Title: Protein abundance in unstimulated human HT-29 colorectal adenocarcinoma cells [1-270 of 9741]

HT-29 is a human colorectal adenocarcinoma cell line. Whole-cell lysates of unstimulated cells, serum-starved for 4 hours after 48 hours without a medium change, were profiled by single-shot label-free mass spectrometry within an atlas of 33 human cell lines.

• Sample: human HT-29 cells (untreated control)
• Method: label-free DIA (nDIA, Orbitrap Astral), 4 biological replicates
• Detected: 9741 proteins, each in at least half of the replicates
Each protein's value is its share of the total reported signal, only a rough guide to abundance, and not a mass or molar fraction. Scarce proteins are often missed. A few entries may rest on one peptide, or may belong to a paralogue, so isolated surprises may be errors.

H2AC4/H2AC25 (Histone H2A type 1-B/E): 2.1%; H4C1 (Histone H4): 1.9%; H2BC21 (Histone H2B type 2-E): 1.4%; EEF1A1 (Elongation factor 1-alpha 1): 1%; ACTB (Actin, cytoplasmic 1): 0.99%; H2BC12L (Histone H2B type F-S): 0.79%; TUBA1B (Tubulin alpha-1B chain): 0.79%; H1-3 (Histone H1.3): 0.68%.
GAPDH (Glyceraldehyde-3-phosphate dehydrogenase): 0.68%; RPS27A (Ubiquitin-ribosomal protein eS31 fusion protein): 0.64%; H1-5 (Histone H1.5): 0.6%; PKM (Pyruvate kinase PKM): 0.58%; ANXA2 (Annexin A2): 0.58%; HSP90AB1 (Heat shock protein HSP 90-beta): 0.53%; H3C1 (Histone H3.1): 0.53%; PRDX1 (Peroxiredoxin-1): 0.53%.
PPIA (Peptidyl-prolyl cis-trans isomerase A): 0.46%; TUBB4B (Tubulin beta-4B chain): 0.44%; KRT8 (Keratin, type II cytoskeletal 8): 0.41%; KRT18 (Keratin, type I cytoskeletal 18): 0.41%; RHOC (Rho-related GTP-binding protein RhoC): 0.41%; PPIB (Peptidyl-prolyl cis-trans isomerase B): 0.39%; HSPA1A/HSPA1B (Heat shock 70 kDa protein 1A): 0.39%; ENO1 (Alpha-enolase): 0.37%.
HSPE1 (10 kDa heat shock protein, mitochondrial): 0.36%; LDHB (L-lactate dehydrogenase B chain): 0.36%; YWHAB (14-3-3 protein beta/alpha): 0.34%; KRT19 (Keratin, type I cytoskeletal 19): 0.32%; HSPA8 (Heat shock cognate 71 kDa protein): 0.32%; RPS13 (Small ribosomal subunit protein uS15): 0.31%; H1-4 (Histone H1.4): 0.31%; CRMP1 (Dihydropyrimidinase-related protein 1): 0.28%.
PRDX6 (Peroxiredoxin-6): 0.28%; CBR3 (Carbonyl reductase [NADPH] 3): 0.27%; FAU (Ubiquitin-like FUBI-ribosomal protein eS30 fusion protein): 0.26%; LDHA (L-lactate dehydrogenase A chain): 0.26%; HNRNPA2B1 (Heterogeneous nuclear ribonucleoproteins A2/B1): 0.26%; TRAP1 (Heat shock protein 75 kDa, mitochondrial): 0.26%; RPLP2 (Large ribosomal subunit protein P2): 0.26%; PGK1 (Phosphoglycerate kinase 1): 0.26%.
CFL1 (Cofilin-1): 0.25%; RPL15 (Large ribosomal subunit protein eL15): 0.25%; HMGB1 (High mobility group protein B1): 0.25%; S100A11 (Protein S100-A11): 0.24%; EIF5A (Eukaryotic translation initiation factor 5A-1): 0.24%; ARF3 (ADP-ribosylation factor 3): 0.23%; TPI1 (Triosephosphate isomerase): 0.23%; S100A4 (Protein S100-A4): 0.22%.
HNRNPCL3/HNRNPCL4 (Heterogeneous nuclear ribonucleoprotein C-like 3): 0.22%; TXN (Thioredoxin): 0.22%; ANXA2P2 (Putative annexin A2-like protein): 0.22%; RPL27A (Large ribosomal subunit protein uL15): 0.21%; PFN1 (Profilin-1): 0.21%; CALB1 (Calbindin): 0.21%; CLIC1 (Chloride intracellular channel protein 1): 0.2%; ALDOA (Fructose-bisphosphate aldolase A): 0.2%.
YWHAZ (14-3-3 protein zeta/delta): 0.2%; ACTG1 (Actin, cytoplasmic 2): 0.2%; SLC25A5 (ADP/ATP translocase 2): 0.19%; RPL4 (Large ribosomal subunit protein uL4): 0.19%; HSP90AA1 (Heat shock protein HSP 90-alpha): 0.19%; TUBB (Tubulin beta chain): 0.18%; HSPB1 (Heat shock protein beta-1): 0.18%; HSPA2 (Heat shock-related 70 kDa protein 2): 0.18%.
TCEA2 (Transcription elongation factor A protein 2): 0.17%; AHCY (Adenosylhomocysteinase): 0.17%; HNRNPU (Heterogeneous nuclear ribonucleoprotein U): 0.17%; NCL (Nucleolin): 0.17%; RPL6 (Large ribosomal subunit protein eL6): 0.17%; RAN (GTP-binding nuclear protein Ran): 0.17%; EIF4A2 (Eukaryotic initiation factor 4A-II): 0.16%; ANXA5 (Annexin A5): 0.16%.
RPL31 (Large ribosomal subunit protein eL31): 0.16%; GSTP1 (Glutathione S-transferase P): 0.16%; DDX39A (ATP-dependent RNA helicase DDX39A): 0.16%; TPM3 (Tropomyosin alpha-3 chain): 0.16%; HSPD1 (60 kDa heat shock protein, mitochondrial): 0.16%; RPL14 (Large ribosomal subunit protein eL14): 0.16%; PPA1 (Inorganic pyrophosphatase): 0.16%; NME2 (Nucleoside diphosphate kinase B): 0.15%.
RPSA (Small ribosomal subunit protein uS2): 0.15%; RPL7A (Large ribosomal subunit protein eL8): 0.15%; TAGLN2 (Transgelin-2): 0.15%; RPL7 (Large ribosomal subunit protein uL30): 0.14%; HSP90B1 (Endoplasmin): 0.14%; S100A10 (Protein S100-A10): 0.14%; RAB1B (Ras-related protein Rab-1B): 0.14%; NPM1 (Nucleophosmin): 0.14%.
RDX (Radixin): 0.14%; GSTO1 (Glutathione S-transferase omega-1): 0.14%; PYGM (Glycogen phosphorylase, muscle form): 0.13%; S100A6 (Protein S100-A6): 0.13%; RPS7 (Small ribosomal subunit protein eS7): 0.13%; RACK1 (Small ribosomal subunit protein RACK1): 0.13%; RPS3 (Small ribosomal subunit protein uS3): 0.13%; RPS16 (Small ribosomal subunit protein uS9): 0.13%.
PKLR (Pyruvate kinase PKLR): 0.13%; RPS25 (Small ribosomal subunit protein eS25): 0.13%; YWHAE (14-3-3 protein epsilon): 0.13%; CALML3 (Calmodulin-like protein 3): 0.13%; PDIA3 (Protein disulfide-isomerase A3): 0.13%; H2AC21 (Histone H2A type 2-B): 0.12%; RPS8 (Small ribosomal subunit protein eS8): 0.12%; ATP5F1B (ATP synthase F(1) complex subunit beta, mitochondrial): 0.12%.
RPL22 (Large ribosomal subunit protein eL22): 0.12%; EEF1G (Elongation factor 1-gamma): 0.12%; HSPA5 (Endoplasmic reticulum chaperone BiP): 0.12%; HNRNPK (Heterogeneous nuclear ribonucleoprotein K): 0.12%; HSPA9 (Stress-70 protein, mitochondrial): 0.12%; CSTB (Cystatin-B): 0.12%; KRT6A (Keratin, type II cytoskeletal 6A): 0.12%; RPS12 (Small ribosomal subunit protein eS12): 0.11%.
ATP5F1A (ATP synthase F(1) complex subunit alpha, mitochondrial): 0.11%; RPL18 (Large ribosomal subunit protein eL18): 0.11%; CCT6A (T-complex protein 1 subunit zeta): 0.11%; LMNA (Prelamin-A/C): 0.11%; HNRNPC (Heterogeneous nuclear ribonucleoproteins C1/C2): 0.11%; MACROH2A1 (Core histone macro-H2A.1): 0.11%; HNRNPA1 (Heterogeneous nuclear ribonucleoprotein A1): 0.11%; ETFB (Electron transfer flavoprotein subunit beta): 0.11%.
PABPC1 (Polyadenylate-binding protein 1): 0.11%; ACTN1 (Alpha-actinin-1): 0.1%; FLNB (Filamin-B): 0.1%; PGAM1 (Phosphoglycerate mutase 1): 0.1%; NACA (Nascent polypeptide-associated complex subunit alpha, muscle-specific form): 0.1%; VDAC2 (Non-selective voltage-gated ion channel VDAC2): 0.1%; P4HB (Protein disulfide-isomerase): 0.1%; PTMA (Prothymosin alpha): 0.1%.
MDH2 (Malate dehydrogenase, mitochondrial): 0.1%; TALDO1 (Transaldolase): 0.1%; RPS18 (Small ribosomal subunit protein uS13): 0.1%; ACTN4 (Alpha-actinin-4): 0.099%; UBE2NL (Putative ubiquitin-conjugating enzyme E2 N-like): 0.099%; HNRNPD (Heterogeneous nuclear ribonucleoprotein D0): 0.097%; DHX9 (ATP-dependent RNA helicase A): 0.097%; PRDX3 (Thioredoxin-dependent peroxide reductase, mitochondrial): 0.096%.
CLTC (Clathrin heavy chain 1): 0.096%; RPLP1 (Large ribosomal subunit protein P1): 0.096%; RPLP0 (Large ribosomal subunit protein uL10): 0.095%; VCP (Transitional endoplasmic reticulum ATPase): 0.094%; AHNAK (Neuroblast differentiation-associated protein AHNAK): 0.094%; TMSB10 (Thymosin beta-10): 0.094%; WDR1 (WD repeat-containing protein 1): 0.094%; MYH9 (Myosin-9): 0.094%.
EEF2 (Elongation factor 2): 0.093%; SNCG (Gamma-synuclein): 0.092%; RPL13 (Large ribosomal subunit protein eL13): 0.092%; PARK7 (Parkinson disease protein 7): 0.091%; RPL11 (Large ribosomal subunit protein uL5): 0.091%; PDIA6 (Protein disulfide-isomerase A6): 0.091%; CANX (Calnexin): 0.091%; PDIA4 (Protein disulfide-isomerase A4): 0.089%.
SSBP1 (Single-stranded DNA-binding protein, mitochondrial): 0.089%; CCT2 (T-complex protein 1 subunit beta): 0.089%; RPS4X (Small ribosomal subunit protein eS4, X isoform): 0.089%; RPL17 (Large ribosomal subunit protein uL22): 0.088%; RPL9 (Large ribosomal subunit protein uL6): 0.087%; RPS2 (Small ribosomal subunit protein uS5): 0.087%; CALM1/CALM2/CALM3 (Calmodulin-1): 0.087%; CRABP2 (Cellular retinoic acid-binding protein 2): 0.087%.
PHGDH (D-3-phosphoglycerate dehydrogenase): 0.086%; RPS14 (Small ribosomal subunit protein uS11): 0.086%; H1-2 (Histone H1.2): 0.085%; RPL21 (Large ribosomal subunit protein eL21): 0.085%; AK5 (Adenylate kinase isoenzyme 5): 0.085%; HNRNPH1 (Heterogeneous nuclear ribonucleoprotein H): 0.084%; EEF1D (Elongation factor 1-delta): 0.084%; RPS9 (Small ribosomal subunit protein uS4): 0.084%.
NME1 (Nucleoside diphosphate kinase A): 0.083%; ATP5MG (ATP synthase F(0) complex subunit g, mitochondrial): 0.083%; PHB1 (Prohibitin 1): 0.082%; PEBP1 (Phosphatidylethanolamine-binding protein 1): 0.081%; GNAI1 (Guanine nucleotide-binding protein G(i) subunit alpha-1): 0.081%; TMPO (Lamina-associated polypeptide 2, isoform alpha): 0.081%; HNRNPM (Heterogeneous nuclear ribonucleoprotein M): 0.081%; HMGB3 (High mobility group protein B3): 0.081%.
RPL19 (Large ribosomal subunit protein eL19): 0.081%; ANXA1 (Annexin A1): 0.081%; PAICS (Bifunctional phosphoribosylaminoimidazole carboxylase/phosphoribosylaminoimidazole succinocarboxamide synthetase): 0.08%; RPL10A (Large ribosomal subunit protein uL1): 0.08%; CS (Citrate synthase, mitochondrial): 0.08%; RPL26 (Large ribosomal subunit protein uL24): 0.08%; TPM4 (Tropomyosin alpha-4 chain): 0.08%; SUB1 (Activated RNA polymerase II transcriptional coactivator p15): 0.08%.
XRCC5 (X-ray repair cross-complementing protein 5): 0.08%; MAL2 (Protein MAL2): 0.08%; RAB7A (Ras-related protein Rab-7a): 0.079%; RPL18A (Large ribosomal subunit protein eL20): 0.079%; SNRPD3 (Small nuclear ribonucleoprotein Sm D3): 0.079%; RPN1 (Dolichyl-diphosphooligosaccharide--protein glycosyltransferase subunit 1): 0.079%; H3-7 (Histone H3-7): 0.078%; BANF1 (Barrier-to-autointegration factor): 0.078%.
GPI (Glucose-6-phosphate isomerase): 0.078%; RPS20 (Small ribosomal subunit protein uS10): 0.078%; DBI (Acyl-CoA-binding protein): 0.078%; CSE1L (Exportin-2): 0.075%; YWHAQ (14-3-3 protein theta): 0.074%; LASP1 (LIM and SH3 domain protein 1): 0.074%; CTSD (Cathepsin D): 0.074%; CLTCL1 (Clathrin heavy chain 2): 0.073%.
SSB (Lupus La protein): 0.073%; TXNDC5 (Thioredoxin domain-containing protein 5): 0.073%; TGM2 (Protein-glutamine gamma-glutamyltransferase 2): 0.073%; STIP1 (Stress-induced-phosphoprotein 1): 0.072%; PSME1 (Proteasome activator complex subunit 1): 0.072%; PA2G4 (Proliferation-associated protein 2G4): 0.072%; PRKCSH (Glucosidase 2 subunit beta): 0.072%; PLP2 (Proteolipid protein 2): 0.071%.
PRDX2 (Peroxiredoxin-2): 0.071%; PGD (6-phosphogluconate dehydrogenase, decarboxylating): 0.071%; GDI2 (Rab GDP dissociation inhibitor beta): 0.071%; SH3BGRL3 (SH3 domain-binding glutamic acid-rich-like protein 3): 0.071%; MYL6B (Myosin light chain 6B): 0.071%; COX5B (Cytochrome c oxidase subunit 5B, mitochondrial): 0.071%; PPP1CA (Serine/threonine-protein phosphatase PP1-alpha catalytic subunit): 0.071%; TUFM (Elongation factor Tu, mitochondrial): 0.07%.
UBA1 (Ubiquitin-like modifier-activating enzyme 1): 0.07%; TCP1 (T-complex protein 1 subunit alpha): 0.07%; EIF4A1 (Eukaryotic initiation factor 4A-I): 0.07%; MT-CO2 (Cytochrome c oxidase subunit 2): 0.07%; PHB2 (Prohibitin-2): 0.069%; SRSF3 (Serine/arginine-rich splicing factor 3): 0.069%; CCT3 (T-complex protein 1 subunit gamma): 0.068%; DDX5 (Probable ATP-dependent RNA helicase DDX5): 0.068%.
GANAB (Neutral alpha-glucosidase AB): 0.068%; RPL12 (Large ribosomal subunit protein uL11): 0.068%; RPS6 (Small ribosomal subunit protein eS6): 0.068%; CAPN1 (Calpain-1 catalytic subunit): 0.068%; UBE2V1 (Ubiquitin-conjugating enzyme E2 variant 1): 0.068%; SNRPD2 (Small nuclear ribonucleoprotein Sm D2): 0.068%; ANP32B (Acidic leucine-rich nuclear phosphoprotein 32 family member B): 0.068%; HMGB2 (High mobility group protein B2): 0.068%.
RPL34 (Large ribosomal subunit protein eL34): 0.068%; IQGAP1 (Ras GTPase-activating-like protein IQGAP1): 0.067%; KRT14 (Keratin, type I cytoskeletal 14): 0.067%; MYH14 (Myosin-14): 0.067%; ARF4 (ADP-ribosylation factor 4): 0.066%; TAF15 (TATA-binding protein-associated factor 2N): 0.066%; G6PD (Glucose-6-phosphate 1-dehydrogenase): 0.066%; YBX1 (Y-box-binding protein 1): 0.066%.
CALR (Calreticulin): 0.066%; APRT (Adenine phosphoribosyltransferase): 0.066%; MGST1 (Microsomal glutathione S-transferase 1): 0.066%; CRIP2 (Cysteine-rich protein 2): 0.066%; MYL9 (Myosin regulatory light polypeptide 9): 0.066%; PRMT8 (Protein arginine N-methyltransferase 8): 0.066%; VDAC1 (Non-selective voltage-gated ion channel VDAC1): 0.066%; RPL27 (Large ribosomal subunit protein eL27): 0.066%.
TKT (Transketolase): 0.066%; ANP32A (Acidic leucine-rich nuclear phosphoprotein 32 family member A): 0.065%; ST13 (Hsc70-interacting protein): 0.065%; RPL23A (Large ribosomal subunit protein uL23): 0.065%; ARPC4 (Actin-related protein 2/3 complex subunit 4): 0.065%; HNRNPL (Heterogeneous nuclear ribonucleoprotein L): 0.065%; XRCC6 (X-ray repair cross-complementing protein 6): 0.065%; MIF (Macrophage migration inhibitory factor): 0.065%.
FASN (Fatty acid synthase): 0.065%; RPS11 (Small ribosomal subunit protein uS17): 0.065%; HDGF (Hepatoma-derived growth factor): 0.064%; CAPZA1 (F-actin-capping protein subunit alpha-1): 0.064%; RPS26 (Small ribosomal subunit protein eS26): 0.063%; YWHAG (14-3-3 protein gamma): 0.063%; RPS19 (Small ribosomal subunit protein eS19): 0.063%; ILF3 (Interleukin enhancer-binding factor 3): 0.062%.
ALDOC (Fructose-bisphosphate aldolase C): 0.062%; EIF6 (Eukaryotic translation initiation factor 6): 0.062%; PCBP1 (Poly(rC)-binding protein 1): 0.061%; HMGA1 (High mobility group protein HMG-I/HMG-Y): 0.061%; RPS21 (Small ribosomal subunit protein eS21): 0.061%; HSPH1 (Heat shock protein 105 kDa): 0.061%.

Simple epithelial keratins 8, 18 and 19 appear among the most abundant proteins together with histones, actin, tubulin and glycolytic enzymes, fitting an intestinal epithelial origin. Peptides shared between close paralogs can be credited to an unexpected family member, so isoform calls deserve caution.